## tRNA N6-adenosine threonylcarbamoyltransferase (Osgep), Mus musculus

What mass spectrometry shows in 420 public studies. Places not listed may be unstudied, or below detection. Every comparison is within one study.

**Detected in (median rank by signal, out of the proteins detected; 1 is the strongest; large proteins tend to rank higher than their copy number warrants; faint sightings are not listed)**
• blood myeloid cells	rank 560 of 6000 (1 study)
• pluripotent stem cells	rank 1000 of 7000 (1 study)
• naive CD4+ T cells	rank 870 of 3800 (3 studies, 470 to 2100)
• marginal zone B cells	rank 1100 of 4900 (1 study)
• splenic marginal zone B cells	rank 1200 of 4900 (1 study)
• embryo head	rank 1600 of 7400 (1 study)
• pancreatic cancer organoids	rank 1300 of 5100 (1 study)
• pancreatic epithelial cells	rank 1400 of 5400 (1 study)
• activated CD4+ T cells	rank 1300 of 4600 (2 studies, 1100 to 1500)
• neuroblastoma tumor	rank 1800 of 8200 (2 studies, 1600 to 2100)
• posterior presomitic mesoderm	rank 1700 of 7400 (1 study)
• induced regulatory T cells	rank 1300 of 3800 (1 study)
• colon (Mus musculus with Citrobacter rodentium)	rank 1400 of 4700 (1 study)
• granulosa cells	rank 1200 of 3200 (1 study)
• B cells	rank 1600 of 6000 (3 studies, 1400 to 2300)
• B16-F10 cells	rank 1800 of 7400 (1 study)
• CD4+ T cells	rank 1700 of 6600 (8 studies, middle half 1400 to 2000)
• anterior presomitic mesoderm	rank 1900 of 7500 (1 study)
• somites	rank 1900 of 7500 (1 study)
• splenic red pulp macrophages	rank 1800 of 6400 (1 study)
• activated B cells	rank 1900 of 7800 (2 studies, 1500 to 2400)
• neural stem cells	rank 1800 of 6500 (2 studies, 1600 to 2000)
• gastruloids	rank 1600 of 5000 (1 study)
• spleen B cells	rank 1700 of 5900 (2 studies, 1600 to 1800)
• embryonic cerebral cortex	rank 1800 of 6200 (2 studies, 1300 to 2300)
• Th17 cells	rank 1800 of 6000 (1 study)
• microglia	rank 1800 of 6100 (8 studies, middle half 1700 to 2000)
• immortalized macrophages	rank 1700 of 4900 (1 study)
• immortalized bone marrow-derived macrophages	rank 1700 of 5400 (2 studies, 1700 to 1800)
• naive CD8+ T cells	rank 1700 of 4700 (2 studies, 1300 to 2000)
• alveolar type 2 cells	rank 1500 of 3700 (1 study)
• spleen T cells	rank 1400 of 3300 (1 study)
• LM3 cells	rank 1900 of 5800 (1 study)
• CD8+ T cells	rank 2000 of 6700 (11 studies, middle half 1800 to 2200)
• cortical cultures (Mus musculus with Human alphaherpesvirus 1)	rank 1600 of 4100 (1 study)
• thymus	rank 2200 of 7800 (3 studies, 1300 to 2300)
• neocortex	rank 1800 of 5100 (1 study)
• lymph node T cells	rank 2100 of 7000 (1 study)
• natural killer cells	rank 1700 of 4600 (2 studies, 1700 to 1800)
• peritoneal macrophages	rank 2100 of 6800 (1 study)
• RAW264.7 cells	rank 1900 of 5300 (3 studies, 1400 to 2000)
• leukemia stem cells	rank 2000 of 6100 (2 studies, 1900 to 2000)
• B16 cells	rank 1900 of 5600 (1 study)
• nucleus pulposus	rank 1700 of 4300 (1 study)
• blood progenitor cells	rank 2400 of 8300 (1 study)
• tenocytes	rank 2000 of 6200 (1 study)
• podocytes	rank 1900 of 5500 (2 studies, 1500 to 2300)
• retina	rank 1700 of 4500 (9 studies, middle half 1300 to 2100)
• spermatocytes	rank 2200 of 7000 (1 study)
• bEnd.3 cells	rank 1900 of 5300 (2 studies, 1800 to 2100)
• neural retina	rank 2100 of 6200 (2 studies, 1700 to 2500)
• distal colon	rank 2000 of 6000 (1 study)
• bone marrow pro/pre-B cells	rank 1700 of 4200 (1 study)
• preMegE bone marrow progenitors	rank 1700 of 4200 (1 study)
• cardiac outflow tract	rank 2100 of 6200 (1 study)
• AML cells	rank 2000 of 5600 (1 study)
• ovary	rank 2200 of 6900 (2 studies, 2000 to 2500)
• CGR8 cells	rank 2100 of 6000 (1 study)
• cortical cultures	rank 1800 of 4200 (1 study)
• head	rank 2100 of 5800 (1 study)
• spinal cord macrophages	rank 2500 of 8400 (1 study)
• cytotoxic T cells	rank 2200 of 6600 (5 studies, 2000 to 3600)
• spleen	rank 2200 of 6300 (12 studies, middle half 2000 to 2600)
• preCFU-E bone marrow progenitors	rank 1900 of 4400 (1 study)
• Hoxb8 progenitor cells	rank 1900 of 4800 (1 study)
• pancreatic islets	rank 2400 of 7200 (4 studies, 1900 to 3700)
• kidney tubules	rank 2300 of 6600 (1 study)
• lens fiber cells	rank 1400 of 2300 (1 study)
• bone marrow-derived macrophages	rank 2200 of 6200 (7 studies, 1500 to 3300)
• proximal colon	rank 2200 of 5900 (1 study)
• IMG microglial cells	rank 2500 of 7700 (2 studies, 2200 to 2800)
• BMA3.1A7 cells	rank 2100 of 5500 (1 study)
• cerebellum	rank 2300 of 6300 (6 studies, 1800 to 3600)
• C2C12 cells	rank 2200 of 6100 (2 studies, 1800 to 2700)
• lung fibroblasts	rank 2400 of 7100 (1 study)
• iKras PDAC cells	rank 2100 of 5100 (1 study)
• retinal progenitor cells	rank 2000 of 4700 (1 study)
• γδT17 cells	rank 2300 of 6100 (1 study)
• spinal cord stem cell cultures	rank 2100 of 4900 (1 study)
• forebrain excitatory neurons	rank 2000 of 4700 (1 study)
• muscle stem cells	rank 2300 of 5900 (2 studies)
• cortical neurons (Mus musculus with West Nile virus)	rank 2100 of 4800 (1 study)
• cortical neurons	rank 2300 of 5800 (6 studies, 1500 to 4400)
• T cells	rank 2300 of 6100 (3 studies, 1100 to 2800)
• Hoxb8-derived macrophages	rank 2200 of 5100 (2 studies, 2100 to 2200)
• inhibitory forebrain neurons	rank 1800 of 3800 (1 study)
• MutuDC cells	rank 2400 of 6400 (1 study)
• stomach	rank 2700 of 7700 (3 studies, 2600 to 2700)
• J774A.1 cells	rank 2400 of 5900 (1 study)
• bone marrow	rank 2700 of 7600 (2 studies, 2000 to 3400)
• ileum	rank 2400 of 6100 (1 study)
• Ba/F3 cells	rank 2200 of 4900 (3 studies, 2000 to 2400)
• kidney glomerulus	rank 2900 of 8800 (1 study)
• GT1-7 cells	rank 1900 of 3700 (1 study)
• embryonic stem cells	rank 2200 of 5000 (24 studies, middle half 1800 to 2500)
• embryonic fibroblasts	rank 2500 of 6500 (18 studies, middle half 2200 to 3100)
• Paneth cells	rank 2100 of 4600 (1 study)
• preosteoclasts	rank 2400 of 5600 (1 study)
• cortical thymic epithelial cells	rank 1700 of 2900 (1 study)
• gonadal white adipocytes	rank 2800 of 7600 (1 study)
• cardiomyocytes	rank 2400 of 5800 (2 studies, 2100 to 2700)
• cultured microglia	rank 2700 of 7000 (1 study)
• mini-oocytes	rank 2500 of 6000 (1 study)
• lung tumor	rank 2300 of 5000 (2 studies, 1700 to 2800)
• lineage-negative bone marrow cells	rank 2000 of 4000 (1 study)
• cortical GFP-negative cells	rank 2000 of 3900 (2 studies, 1900 to 2200)
• large intestine	rank 2800 of 7300 (1 study)
• bone marrow monocytes	rank 2100 of 4100 (1 study)
• MEF cells	rank 2400 of 5100 (1 study)
• Paneth cells (Mus musculus with Salmonella enterica)	rank 2200 of 4600 (1 study)
• liver sinusoidal endothelial cells	rank 2700 of 6500 (1 study)
• testis	rank 2900 of 7800 (4 studies, 2600 to 4100)
• C2C12 myotubes	rank 2000 of 3700 (2 studies, 1500 to 2500)
• pre-B cells	rank 1800 of 3000 (2 studies, 1500 to 2100)
• T-cell blasts	rank 2200 of 4100 (1 study)
• LLC cells	rank 2500 of 5500 (1 study)
• blastocyst	rank 2300 of 4400 (3 studies, 1500 to 2400)
• soleus muscle	rank 2400 of 4800 (1 study)
• spermatogonia	rank 2700 of 5900 (2 studies, 2300 to 3000)
• reticulocytes	rank 1800 of 2700 (1 study)
• hippocampus	rank 2800 of 6300 (16 studies, middle half 2400 to 3400)
• E0771 cells	rank 2700 of 6000 (1 study)
• jejunum	rank 2600 of 5400 (3 studies, 1900 to 3100)
• calvarial osteoblasts	rank 2500 of 4800 (1 study)
• small intestine epithelium	rank 2300 of 4200 (2 studies, 1900 to 2700)
• mast cells	rank 2900 of 6600 (1 study)
• intestinal organoids	rank 2600 of 5300 (2 studies, 2400 to 2900)
• gonadal adipose tissue	rank 2900 of 6400 (1 study)
• paw skin	rank 3000 of 6900 (2 studies, 2600 to 3400)
• glomeruli	rank 3600 of 9700 (1 study)
• brown adipose tissue	rank 2600 of 5300 (6 studies, 1700 to 3800)
• tibialis anterior muscle	rank 1900 of 2800 (1 study)
• BV-2 cells	rank 2900 of 6200 (3 studies, 2200 to 3000)
• spinal cord neural stem cells	rank 2700 of 5400 (1 study)
• adipose tissue	rank 3000 of 6500 (1 study)
• liver	rank 2800 of 5700 (50 studies, middle half 2200 to 3100)
• heart left ventricle	rank 2600 of 5100 (1 study)
• kidney	rank 2900 of 6300 (14 studies, middle half 2600 to 3300)
• fibroblasts	rank 3000 of 6400 (2 studies, 2500 to 3400)
• embryo	rank 2700 of 5400 (2 studies, 1900 to 3600)
• lens	rank 2100 of 3200 (1 study)
• macrophages	rank 2800 of 5500 (2 studies, 2100 to 3400)
• pancreas	rank 3200 of 7400 (2 studies, 2600 to 3900)
• round spermatids	rank 2900 of 6100 (2 studies, 2800 to 3100)
• prefrontal cortex	rank 2700 of 5100 (1 study)
• Pfa1 cells	rank 2400 of 4100 (1 study)
• epididymal white adipose tissue	rank 2900 of 5900 (2 studies, 2800 to 3000)
• visceral adipose tissue	rank 3000 of 6300 (2 studies, 2000 to 4100)
• blood basophils	rank 2300 of 3700 (1 study)
• Th2 cells	rank 3200 of 7200 (2 studies, 2900 to 3600)
• subcutaneous white adipose tissue	rank 3000 of 6100 (3 studies, 2800 to 3000)
• hematopoietic progenitor cells	rank 3100 of 6600 (1 study)
• small intestine	rank 3200 of 6900 (1 study)
• cancer-associated fibroblasts	rank 2900 of 5500 (1 study)
• skeletal muscle	rank 3400 of 7500 (2 studies, 3300 to 3500)
• left ventricle	rank 2700 of 4800 (3 studies, 2400 to 3200)
• mIMCD-3 cells	rank 2800 of 5100 (2 studies, 2700 to 2800)
• AML12 cells	rank 3000 of 5800 (2 studies, 2600 to 3400)
• lung adenocarcinoma cells	rank 2900 of 5500 (1 study)
• alveolar macrophages	rank 2500 of 4000 (1 study)
• cortical astrocytes	rank 3200 of 6500 (1 study)
• colon	rank 3400 of 7500 (5 studies, 2200 to 5100)
• subcutaneous adipose tissue	rank 3100 of 6200 (2 studies, 2300 to 3900)
• sciatic nerve	rank 3400 of 7000 (3 studies, 3100 to 4100)
• skin fibroblasts	rank 3000 of 5400 (1 study)
• lung neutrophils	rank 2600 of 4200 (1 study)
• peritoneal exudate cells	rank 2800 of 4700 (1 study)
• NSC-34 cells	rank 3300 of 6300 (1 study)
• nucleus accumbens	rank 3000 of 5400 (1 study)
• heart	rank 3000 of 5200 (8 studies, middle half 2500 to 3500)
• lung	rank 3400 of 6800 (10 studies, middle half 2700 to 3800)
• Hepa 1-6 cells	rank 3300 of 6100 (2 studies, 2500 to 4100)
• hepatocytes	rank 3700 of 7700 (2 studies, 3200 to 4100)
• right ventricle	rank 2900 of 4800 (2 studies, 2600 to 3200)
• reprogrammed hepatocytes	rank 2600 of 3800 (1 study)
• late 2-cell embryo	rank 3000 of 5200 (2 studies, 2800 to 3300)
• pericytes	rank 3000 of 5000 (1 study)
• NIH-3T3 cells	rank 3600 of 6800 (2 studies, 2800 to 4300)
• astrocytes	rank 3600 of 6800 (2 studies, 3500 to 3600)
• small cell lung cancer cells	rank 3300 of 5700 (1 study)
• N9 microglia	rank 3500 of 6300 (1 study)
• bone marrow neutrophils	rank 2800 of 4100 (2 studies, 2700 to 2900)
• left atrium	rank 3200 of 5300 (2 studies, 2700 to 3600)
• Hoxb8-derived neutrophils	rank 2700 of 3900 (1 study)
• liver endothelial cells	rank 2800 of 4100 (1 study)
• glomerular endothelial cells	rank 2800 of 4000 (1 study)
• hippocampal neurons	rank 3700 of 7300 (2 studies, 2800 to 4700)
• midbrain	rank 3100 of 5100 (1 study)
• forebrain	rank 3800 of 7600 (1 study)
• primary myoblasts	rank 3400 of 6000 (1 study)
• intestinal epithelial cells	rank 3800 of 7300 (1 study)
• thoracic aorta	rank 3900 of 7900 (1 study)
• gastric epithelial cells	rank 3000 of 4400 (1 study)
• thalamus	rank 4200 of 8800 (1 study)
• hepatoma cells	rank 4200 of 8600 (1 study)
• MH22a cells	rank 3600 of 6300 (1 study)
• right atrium	rank 3400 of 5500 (2 studies, 3000 to 3700)
• brain	rank 3500 of 6100 (19 studies, middle half 2600 to 3900)
• late 1-cell embryo	rank 3300 of 5200 (2 studies, 3300 to 3400)
• glomerulus	rank 3700 of 6300 (3 studies, 3200 to 4600)
• cerebral cortex	rank 3800 of 7000 (5 studies, 2200 to 4800)
• activated splenocytes	rank 3300 of 5000 (1 study)
• peritoneal mast cells	rank 3200 of 4700 (1 study)
• intestine	rank 4100 of 7600 (3 studies, 2100 to 4300)
• primary neurons	rank 4500 of 9200 (1 study)
• colon epithelial cells	rank 4100 of 7300 (2 studies, 3500 to 4700)
• MII oocytes	rank 3500 of 5200 (2 studies, 3300 to 3600)
• hypothalamus	rank 4100 of 7100 (3 studies, 3600 to 4800)
• brain endothelial cells	rank 4100 of 7200 (1 study)
• striatum	rank 4100 of 7200 (4 studies, 2300 to 5000)
• dorsal root ganglion	rank 4600 of 8800 (2 studies, 4500 to 4700)
• cortex	rank 4000 of 6700 (1 study)
• ML-1 cells	rank 4200 of 7000 (1 study)
• MIN6 cells	rank 4700 of 8300 (1 study)
• pancreatic cancer cells	rank 4900 of 7100 (1 study)

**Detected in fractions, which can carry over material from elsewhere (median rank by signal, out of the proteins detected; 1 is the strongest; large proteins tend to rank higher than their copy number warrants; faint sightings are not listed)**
• embryonic stem cells, nucleus	rank 560 of 4200 (1 study)
• T-cell blasts, exosomes	rank 680 of 3100 (1 study)
• bone marrow, cytoplasm	rank 1300 of 7300 (1 study)
• embryonic stem cells, chromatin	rank 1500 of 7900 (1 study)
• hippocampus, cytosol	rank 1800 of 7800 (1 study)
• cerebral cortex, cytosol	rank 1800 of 8200 (1 study)

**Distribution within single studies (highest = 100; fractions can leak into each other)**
• spleen 100, thymus 70
• blastocyst 100, morula 62, 4-cell embryo 51, late 2-cell embryo 49, down to MII oocytes 39
• microglia 100, cultured microglia 39, BV-2 cells 37
• spleen 100, bone marrow 98, stomach 73, large intestine 71, down to small intestine 27
• fractions of neural stem cells: cytosol 100, whole 51, nucleus 6

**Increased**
• blastocysts from C57BL/6J female x PWK/PhJ male mice, cultured in vitro from 8-cell embryos vs full-grown oocytes of C57BL/6J female mice | blastocyst vs full-grown oocyte | quantified only in Blastocyst (n=2)
• mouse embryonic fibroblasts and early iPSC colonies during reprogramming with Yamanaka factors | day 3 vs day 0 of reprogramming, CYLD-deficient | 1.8-fold (n=3)
• epididymal visceral white adipose tissue of mice | 8 weeks high-fat diet vs 8 weeks regular chow | 2.2-fold (n=5)
• CD11b-positive microglia isolated from cerebrum of mice | APP NL-G-F knock-in vs wild type, 12 months old | 1.5-fold (n=3)
• oocyte-like cells (mini-oocytes) induced in culture from mouse embryonic stem cells vs fully grown oocytes collected from ovaries of mice | 4F mini-oocytes (day 21) vs in vivo fully grown oocytes | 2-fold (n=3)

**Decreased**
• primary B cells from mouse lymph nodes, activated in culture | LPS + IL-4 stimulation vs naive | 2.8-fold (n=3)
• primary B cells from mouse lymph nodes | activated vs naive | 2.5-fold (n=3)
• CD19+ B cells sorted from lymph nodes of adult C57BL/6 mice | LPS and IL-4 (24 h) vs naive | 1.6-fold (n=3)
• B cells purified from lymph nodes of adult C57BL/6 mice | anti-CD40 (40 h) vs naive | 1.7-fold (n=3)
• B cells purified from lymph nodes of adult C57BL/6 mice | anti-CD40 + IL-4 (40 h) vs naive | 2.5-fold (n=3)
• B cells purified from lymph nodes of adult C57BL/6 mice | anti-IgM (40 h) vs naive | 1.7-fold (n=3)
• B cells purified from lymph nodes of adult C57BL/6 mice | anti-IgM + anti-CD40 (40 h) vs naive | 2-fold (n=3); this study has 2 more such comparisons
• brain of C57BL/6J mice | 4 weeks vs 1 week of age | 1.6-fold (n=9)
• primary CD4+ T cells from mice transduced with an empty vector | CD3/CD28 activation for 48 h vs non-stimulated, empty vector | 1.6-fold (n=4)
• mouse embryonic fibroblasts and early iPSC colonies during reprogramming with Yamanaka factors | CYLD-deficient vs wild-type, day 4 of reprogramming | 1.5-fold (n=3)
• neutrophils differentiated from mouse Hoxb8 cells for 4 days vs mouse Hoxb8 cell-derived progenitors, before differentiation | day 4 neutrophils vs day 0 progenitors, control cells | 2-fold (n=3)
• immortalised bone marrow-derived macrophages (iBMDM) from mice, control sgRNA | LPS (12 h) vs untreated | 1.5-fold (n=4)
• immortalized bone-marrow-derived macrophages from mice | extracellular Kdo2-lipid A (1 ng/mL, 24 h) vs untreated | 1.6-fold (n=3)
• mouse embryonic fibroblast (MEF) cells | osmotic stress (sucrose 450 mosm/L, 24 h) vs control medium, both mock transfected | 2.4-fold (n=5)
• mouse embryonic fibroblast (MEF) cells | osmotic stress (sucrose 450 mosm/L, 24 h) vs control medium, both Bpgm knockdown | 2.1-fold (n=5)
• oocytes isolated from mouse ovaries | postnatal day 5 vs day 2 | 1.9-fold (n=6)
• oocytes isolated from mouse ovaries | postnatal day 15 vs day 10 | 1.6-fold (n=6)

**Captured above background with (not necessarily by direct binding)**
• streptavidin pull-downs of biotin-tetrazine clicked proteins from mouse DC2.4 dendritic cells | 10 µM sterculic acid vs vehicle, both after 100 ng/mL LPS for 24 h | 2.1-fold (n=3)
• benzonase-treated chromatin immunoprecipitates from formaldehyde-crosslinked liver of C57BL/6N mice | PROX1 pull-down vs IgG control, with benzonase | 4.8-fold (n=4)

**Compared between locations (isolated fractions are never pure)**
• Mus musculus | dorsal spinal cord vs dorsal root ganglia | 1.7-fold higher (n=6)
• Mus musculus | liver vs brain | 1.3-fold higher (n=2)
• mouse neural stem cells | nucleus vs whole cell input | 8-fold lower (n=4)
• mouse neural stem cells | nucleus vs cytosol | 16-fold lower (n=4)
• Mus musculus T-cell blasts | exosomes vs parental cell lysate | 16-fold higher (n=3)
• Mus musculus T-cell blasts | exosomes vs parental cell lysate | 2.9-fold lower (n=3)
• Mus musculus | thymus vs spleen | 1.6-fold lower (n=3)